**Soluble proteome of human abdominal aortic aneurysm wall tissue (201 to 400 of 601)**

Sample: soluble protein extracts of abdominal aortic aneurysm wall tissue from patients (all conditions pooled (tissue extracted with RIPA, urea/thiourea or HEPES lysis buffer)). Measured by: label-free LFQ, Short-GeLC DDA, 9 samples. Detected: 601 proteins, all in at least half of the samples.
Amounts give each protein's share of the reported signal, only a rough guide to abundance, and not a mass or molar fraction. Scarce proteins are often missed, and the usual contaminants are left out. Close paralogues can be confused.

201. HSPG2 Basement membrane-specific heparan sulfate proteoglycan core protein [P98160] [0.045%, found in 8 of 9]
202. IGKV3-11/IGKV3D-11 Immunoglobulin kappa variable 3-11 [P04433] [0.045%, found in 7 of 9]
203. THBS2 Thrombospondin-2 [P35442] [0.045%, found in 8 of 9]
204. CNN1 Calponin-1 [P51911] [0.045%, found in 8 of 9]
205. ACTR2 Actin-related protein 2 [P61160] [0.044%, found in 8 of 9]
206. ARHGDIA Rho GDP-dissociation inhibitor 1 [P52565] [0.044%]
207. HLA-A HLA class I histocompatibility antigen, A alpha chain [P04439] [0.044%, found in 7 of 9]
208. TXNDC5 Thioredoxin domain-containing protein 5 [Q8NBS9] [0.044%, found in 8 of 9]
209. MDH1 Malate dehydrogenase, cytoplasmic [P40925] [0.044%, found in 7 of 9]
210. COL15A1 Collagen alpha-1(XV) chain [P39059] [0.044%, found in 8 of 9]
211. HLA-DRA HLA class II histocompatibility antigen, DR alpha chain [P01903] [0.043%, found in 8 of 9]
212. HLA-DRB1 HLA class II histocompatibility antigen, DRB1 beta chain [P01911] [0.043%, found in 7 of 9]
213. MPO Myeloperoxidase [P05164] [0.043%, found in 8 of 9]
214. CAPZB F-actin-capping protein subunit beta [P47756] [0.043%]
215. HRG Histidine-rich glycoprotein [P04196] [0.043%]
216. CD9 CD9 antigen [P21926] [0.043%]
217. ARF3/ARF1 ADP-ribosylation factor 3 [P61204] [0.043%]
218. CLTC Clathrin heavy chain 1 [Q00610] [0.042%]
219. CORO1A Coronin-1A [P31146] [0.041%]
220. PGD 6-phosphogluconate dehydrogenase, decarboxylating [P52209] [0.041%]
221. ATP5F1A ATP synthase F(1) complex subunit alpha, mitochondrial [P25705] [0.041%]
222. CAVIN1 Caveolae-associated protein 1 [Q6NZI2] [0.041%]
223. GDI2 Rab GDP dissociation inhibitor beta [P50395] [0.04%]
224. CYB5R3 NADH-cytochrome b5 reductase 3 [P00387] [0.04%]
225. ANK1 Ankyrin-1 [P16157] [0.039%, found in 8 of 9]
226. GANAB Neutral alpha-glucosidase AB [Q14697] [0.039%]
227. EEF2 Elongation factor 2 [P13639] [0.039%]
228. SELENBP1 Methanethiol oxidase [Q13228] [0.037%]
229. HNRNPU Heterogeneous nuclear ribonucleoprotein U [Q00839] [0.037%, found in 7 of 9]
230. CTSG Cathepsin G [P08311] [0.037%]
231. RPN1 Dolichyl-diphosphooligosaccharide--protein glycosyltransferase subunit 1 [P04843] [0.037%]
232. TPSB2/TPSAB1 Tryptase beta-2 [P20231] [0.037%, found in 5 of 9]
233. HNRNPK Heterogeneous nuclear ribonucleoprotein K [P61978] [0.037%]
234. HNRNPD Heterogeneous nuclear ribonucleoprotein D0 [Q14103] [0.036%, found in 7 of 9]
235. MZB1 Marginal zone B- and B1-cell-specific protein [Q8WU39] [0.035%]
236. RPN2 Dolichyl-diphosphooligosaccharide--protein glycosyltransferase subunit 2 [P04844] [0.035%, found in 8 of 9]
237. TPM4 Tropomyosin alpha-4 chain [P67936] [0.035%]
238. A1BG Alpha-1B-glycoprotein [P04217] [0.035%]
239. ARPC4 Actin-related protein 2/3 complex subunit 4 [P59998] [0.035%]
240. CAPZA2 F-actin-capping protein subunit alpha-2 [P47755] [0.035%, found in 8 of 9]
241. DSTN Destrin [P60981] [0.035%]
242. CLEC3B Tetranectin [P05452] [0.035%]
243. FHL1 Four and a half LIM domains protein 1 [Q13642] [0.035%, found in 7 of 9]
244. ALDH1A1 Aldehyde dehydrogenase 1A1 [P00352] [0.035%, found in 7 of 9]
245. CD81 CD81 antigen [P60033] [0.034%, found in 6 of 9]
246. TIMP1 Metalloproteinase inhibitor 1 [P01033] [0.034%, found in 8 of 9]
247. IDH2 Isocitrate dehydrogenase [NADP], mitochondrial [P48735] [0.034%, found in 8 of 9]
248. AEBP1 Adipocyte enhancer-binding protein 1 [Q8IUX7] [0.034%]
249. RAB6A/RAB6B Ras-related protein Rab-6A [P20340] [0.034%, found in 5 of 9]
250. NNMT Nicotinamide N-methyltransferase [P40261] [0.034%, found in 7 of 9]
251. PNP Purine nucleoside phosphorylase [P00491] [0.034%]
252. ALAD Delta-aminolevulinic acid dehydratase [P13716] [0.033%, found in 8 of 9]
253. RHOA Transforming protein RhoA [P61586] [0.033%, found in 8 of 9]
254. TPM3 Tropomyosin alpha-3 chain [P06753] [0.033%, found in 8 of 9]
255. TALDO1 Transaldolase [P37837] [0.033%]
256. CALD1 Caldesmon [Q05682] [0.032%, found in 8 of 9]
257. DPYSL3 Dihydropyrimidinase-related protein 3 [Q14195] [0.032%, found in 8 of 9]
258. IGLV1-47/IGLV1-44 Immunoglobulin lambda variable 1-47 [P01700] [0.032%, found in 8 of 9]
259. CNDP2 Cytosolic non-specific dipeptidase [Q96KP4] [0.032%, found in 7 of 9]
260. IGHV3-74/IGHV3-66/IGHV3-30-3/… Immunoglobulin heavy variable 3-74 [A0A0B4J1X5] [0.032%, found in 7 of 9]
261. ESD S-formylglutathione hydrolase [P10768] [0.031%, found in 8 of 9]
262. AQP1 Aquaporin-1 [P29972] [0.031%, found in 5 of 9]
263. YWHAQ 14-3-3 protein theta [P27348] [0.031%]
264. RACK1 Small ribosomal subunit protein RACK1 [P63244] [0.031%]
265. SLC25A6/SLC25A4 ADP/ATP translocase 3 [P12236] [0.03%, found in 6 of 9]
266. MYL9 Myosin regulatory light polypeptide 9 [P24844] [0.03%, found in 6 of 9]
267. PRDX5 Peroxiredoxin-5, mitochondrial [P30044] [0.03%]
268. HNRNPA1/HNRNPA1L2/HNRNPA1L3 Heterogeneous nuclear ribonucleoprotein A1 [P09651] [0.03%, found in 8 of 9]
269. SPTA1 Spectrin alpha chain, erythrocytic 1 [P02549] [0.03%]
270. TPP1 Tripeptidyl-peptidase 1 [O14773] [0.029%, found in 8 of 9]
271. YWHAH 14-3-3 protein eta [Q04917] [0.028%, found in 7 of 9]
272. VAT1 Synaptic vesicle membrane protein VAT-1 homolog [Q99536] [0.028%]
273. EPHX1 Epoxide hydrolase 1 [P07099] [0.028%, found in 7 of 9]
274. RNH1 Ribonuclease inhibitor [P13489] [0.028%]
275. PLEC Plectin [Q15149] [0.028%]
276. RAN GTP-binding nuclear protein Ran [P62826] [0.028%, found in 8 of 9]
277. AKR1A1 Aldo-keto reductase family 1 member A1 [P14550] [0.027%, found in 8 of 9]
278. PCBP1 Poly(rC)-binding protein 1 [Q15365] [0.027%, found in 8 of 9]
279. RAC2 Ras-related C3 botulinum toxin substrate 2 [P15153] [0.027%]
280. RPS3A Small ribosomal subunit protein eS1 [P61247] [0.027%, found in 7 of 9]
281. EHD2 EH domain-containing protein 2 [Q9NZN4] [0.027%]
282. CAPG Macrophage-capping protein [P40121] [0.027%, found in 7 of 9]
283. AMBP Protein AMBP [P02760] [0.027%]
284. AK1 Adenylate kinase isoenzyme 1 [P00568] [0.027%]
285. LGALS3 Galectin-3 [P17931] [0.027%, found in 8 of 9]
286. RPS13 Small ribosomal subunit protein uS15 [P62277] [0.027%, found in 6 of 9]
287. CDC42 Cell division control protein 42 homolog [P60953] [0.027%]
288. AGT Angiotensinogen [P01019] [0.026%]
289. CSTB Cystatin-B [P04080] [0.026%, found in 7 of 9]
290. C8A Complement component C8 alpha chain [P07357] [0.026%, found in 8 of 9]
291. FSCN1 Fascin [Q16658] [0.026%, found in 7 of 9]
292. GNB1 Guanine nucleotide-binding protein G(I)/G(S)/G(T) subunit beta-1 [P62873] [0.026%, found in 7 of 9]
293. RPL11 Large ribosomal subunit protein uL5 [P62913] [0.026%, found in 8 of 9]
294. EEF1G Elongation factor 1-gamma [P26641] [0.026%, found in 8 of 9]
295. PLS3 Plastin-3 [P13797] [0.026%, found in 8 of 9]
296. HBG2/HBG1 Hemoglobin subunit gamma-2 [P69892] [0.026%, found in 7 of 9]
297. RPLP0/RPLP0P6 Large ribosomal subunit protein uL10 [P05388] [0.026%, found in 8 of 9]
298. ANXA4 Annexin A4 [P09525] [0.026%]
299. PSMA5 Proteasome subunit alpha type-5 [P28066] [0.025%, found in 7 of 9]
300. HSPD1 60 kDa heat shock protein, mitochondrial [P10809] [0.025%, found in 8 of 9]
301. LXN Latexin [Q9BS40] [0.025%, found in 8 of 9]
302. SPTAN1 Spectrin alpha chain, non-erythrocytic 1 [Q13813] [0.025%]
303. HADHA Trifunctional enzyme subunit alpha, mitochondrial [P40939] [0.025%, found in 8 of 9]
304. VDAC2 Non-selective voltage-gated ion channel VDAC2 [P45880] [0.025%, found in 6 of 9]
305. TPM1 Tropomyosin alpha-1 chain [P09493] [0.025%, found in 7 of 9]
306. FERMT3 Fermitin family homolog 3 [Q86UX7] [0.025%, found in 7 of 9]
307. EIF5A Eukaryotic translation initiation factor 5A-1 [P63241] [0.025%, found in 8 of 9]
308. C8G Complement component C8 gamma chain [P07360] [0.025%, found in 8 of 9]
309. MYH10 Myosin-10 [P35580] [0.025%, found in 8 of 9]
310. SERPINB1 Leukocyte elastase inhibitor [P30740] [0.025%]
311. CRIP2 Cysteine-rich protein 2 [P52943] [0.025%, found in 8 of 9]
312. CD59 CD59 glycoprotein [P13987] [0.024%, found in 5 of 9]
313. EIF4A1 Eukaryotic initiation factor 4A-I [P60842] [0.024%, found in 8 of 9]
314. UBA1 Ubiquitin-like modifier-activating enzyme 1 [P22314] [0.024%]
315. SEPTIN7 Septin-7 [Q16181] [0.024%, found in 7 of 9]
316. SEPTIN2 Septin-2 [Q15019] [0.024%, found in 8 of 9]
317. COL18A1 Collagen alpha-1(XVIII) chain [P39060] [0.024%, found in 8 of 9]
318. FBN1 Fibrillin-1 [P35555] [0.024%, found in 8 of 9]
319. C1QA Complement C1q subcomponent subunit A [P02745] [0.024%, found in 7 of 9]
320. VDAC1 Non-selective voltage-gated ion channel VDAC1 [P21796] [0.024%, found in 8 of 9]
321. HMGB1/HMGB1P1 High mobility group protein B1 [P09429] [0.024%, found in 6 of 9]
322. RBP4 Retinol-binding protein 4 [P02753] [0.024%]
323. S100A9 Protein S100-A9 [P06702] [0.024%, found in 6 of 9]
324. C8B Complement component C8 beta chain [P07358] [0.023%, found in 8 of 9]
325. LAP3 Cytosol aminopeptidase [P28838] [0.023%, found in 7 of 9]
326. CORO1C Coronin-1C [Q9ULV4] [0.023%, found in 8 of 9]
327. PSME2 Proteasome activator complex subunit 2 [Q9UL46] [0.023%, found in 8 of 9]
328. GSTO1 Glutathione S-transferase omega-1 [P78417] [0.023%, found in 8 of 9]
329. UQCRC2 Cytochrome b-c1 complex subunit 2, mitochondrial [P22695] [0.022%, found in 7 of 9]
330. C1S Complement C1s subcomponent [P09871] [0.022%]
331. NID2 Nidogen-2 [Q14112] [0.022%, found in 6 of 9]
332. RPS10 Small ribosomal subunit protein eS10 [P46783] [0.022%, found in 8 of 9]
333. PRDX3 Thioredoxin-dependent peroxide reductase, mitochondrial [P30048] [0.022%, found in 8 of 9]
334. ARPC3 Actin-related protein 2/3 complex subunit 3 [O15145] [0.022%]
335. MGST3 Glutathione S-transferase 3, mitochondrial [O14880] [0.022%, found in 5 of 9]
336. PGLYRP2 N-acetylmuramoyl-L-alanine amidase [Q96PD5] [0.022%, found in 7 of 9]
337. PCOLCE Procollagen C-endopeptidase enhancer 1 [Q15113] [0.022%, found in 8 of 9]
338. LMAN1 Protein ERGIC-53 [P49257] [0.022%, found in 5 of 9]
339. HNRNPA3 Heterogeneous nuclear ribonucleoprotein A3 [P51991] [0.021%, found in 7 of 9]
340. COTL1 Coactosin-like protein [Q14019] [0.021%]
341. HPR Haptoglobin-related protein [P00739] [0.021%, found in 6 of 9]
342. DDOST Dolichyl-diphosphooligosaccharide--protein glycosyltransferase 48 kDa subunit [P39656] [0.021%, found in 8 of 9]
343. LTBP2 Latent-transforming growth factor beta-binding protein 2 [Q14767] [0.021%, found in 8 of 9]
344. EEF1D Elongation factor 1-delta [P29692] [0.021%, found in 7 of 9]
345. LBP Lipopolysaccharide-binding protein [P18428] [0.021%, found in 8 of 9]
346. FABP4 Fatty acid-binding protein, adipocyte [P15090] [0.02%, found in 5 of 9]
347. LCN2 Neutrophil gelatinase-associated lipocalin [P80188] [0.02%, found in 7 of 9]
348. FABP5 Fatty acid-binding protein 5 [Q01469] [0.02%, found in 6 of 9]
349. PDIA4 Protein disulfide-isomerase A4 [P13667] [0.02%, found in 8 of 9]
350. CAPN1 Calpain-1 catalytic subunit [P07384] [0.02%, found in 8 of 9]
351. APMAP Adipocyte plasma membrane-associated protein [Q9HDC9] [0.02%, found in 7 of 9]
352. CAPZA1 F-actin-capping protein subunit alpha-1 [P52907] [0.02%, found in 7 of 9]
353. SPTB Spectrin beta chain, erythrocytic [P11277] [0.019%]
354. RPS20 Small ribosomal subunit protein uS10 [P60866] [0.019%, found in 6 of 9]
355. RPS3 Small ribosomal subunit protein uS3 [P23396] [0.019%]
356. ARPC2 Actin-related protein 2/3 complex subunit 2 [O15144] [0.019%]
357. ACO2 Aconitate hydratase, mitochondrial [Q99798] [0.019%, found in 8 of 9]
358. MVP Major vault protein [Q14764] [0.019%, found in 7 of 9]
359. CCT2 T-complex protein 1 subunit beta [P78371] [0.019%, found in 8 of 9]
360. RPS5 Small ribosomal subunit protein uS7 [P46782] [0.019%, found in 5 of 9]
361. CAPN2 Calpain-2 catalytic subunit [P17655] [0.019%, found in 7 of 9]
362. GLUD1/GLUD2 Glutamate dehydrogenase 1, mitochondrial [P00367] [0.019%, found in 7 of 9]
363. SERPIND1 Heparin cofactor 2 [P05546] [0.019%, found in 8 of 9]
364. FMOD Fibromodulin [Q06828] [0.018%, found in 5 of 9]
365. ITGB2 Integrin beta-2 [P05107] [0.018%, found in 5 of 9]
366. CBR1 Carbonyl reductase [NADPH] 1 [P16152] [0.018%]
367. PON1 Serum paraoxonase/arylesterase 1 [P27169] [0.018%, found in 8 of 9]
368. GPX1 Glutathione peroxidase 1 [P07203] [0.018%, found in 8 of 9]
369. IGHV4-34/IGHV4-38-2/IGHV4-30-4/… Immunoglobulin heavy variable 4-34 [P06331] [0.018%, found in 6 of 9]
370. FBLN2 Fibulin-2 [P98095] [0.018%, found in 7 of 9]
371. CFHR1 Complement factor H-related protein 1 [Q03591] [0.018%, found in 6 of 9]
372. HSPA9 Stress-70 protein, mitochondrial [P38646] [0.018%, found in 6 of 9]
373. CS Citrate synthase, mitochondrial [O75390] [0.018%, found in 8 of 9]
374. GPNMB Transmembrane glycoprotein NMB [Q14956] [0.018%, found in 7 of 9]
375. APOD Apolipoprotein D [P05090] [0.018%, found in 7 of 9]
376. RPSA/RPSA2 Small ribosomal subunit protein uS2 [P08865] [0.017%, found in 8 of 9]
377. DDX39B/DDX39A Spliceosome RNA helicase DDX39B [Q13838] [0.017%, found in 7 of 9]
378. PRKCSH Glucosidase 2 subunit beta [P14314] [0.017%, found in 5 of 9]
379. SAMHD1 Deoxynucleoside triphosphate triphosphohydrolase SAMHD1 [Q9Y3Z3] [0.017%, found in 8 of 9]
380. NID1 Nidogen-1 [P14543] [0.017%, found in 5 of 9]
381. HNRNPH1 Heterogeneous nuclear ribonucleoprotein H [P31943] [0.017%, found in 7 of 9]
382. AFM Afamin [P43652] [0.017%, found in 8 of 9]
383. C6 Complement component C6 [P13671] [0.017%, found in 8 of 9]
384. ENO2 Gamma-enolase [P09104] [0.017%, found in 5 of 9]
385. GOT2 Aspartate aminotransferase, mitochondrial [P00505] [0.017%, found in 8 of 9]
386. RAB7A Ras-related protein Rab-7a [P51149] [0.017%, found in 8 of 9]
387. GNB2 Guanine nucleotide-binding protein G(I)/G(S)/G(T) subunit beta-2 [P62879] [0.017%, found in 7 of 9]
388. PCBP2 Poly(rC)-binding protein 2 [Q15366] [0.017%, found in 8 of 9]
389. XRCC6 X-ray repair cross-complementing protein 6 [P12956] [0.017%, found in 8 of 9]
390. PSMB3 Proteasome subunit beta type-3 [P49720] [0.017%]
391. RPL12 Large ribosomal subunit protein uL11 [P30050] [0.017%, found in 8 of 9]
392. HNRNPC Heterogeneous nuclear ribonucleoproteins C1/C2 [P07910] [0.016%, found in 7 of 9]
393. HTRA1 Serine protease HTRA1 [Q92743] [0.016%, found in 7 of 9]
394. CCT4 T-complex protein 1 subunit delta [P50991] [0.016%, found in 6 of 9]
395. PSME1 Proteasome activator complex subunit 1 [Q06323] [0.016%, found in 8 of 9]
396. CKAP4 Cytoskeleton-associated protein 4 [Q07065] [0.016%, found in 8 of 9]
397. LPP Lipoma-preferred partner [Q93052] [0.016%, found in 6 of 9]
398. SPTBN1 Spectrin beta chain, non-erythrocytic 1 [Q01082] [0.016%, found in 8 of 9]
399. NAGK N-acetyl-D-glucosamine kinase [Q9UJ70] [0.016%, found in 8 of 9]
400. PHB2 Prohibitin-2 [Q99623] [0.016%, found in 7 of 9]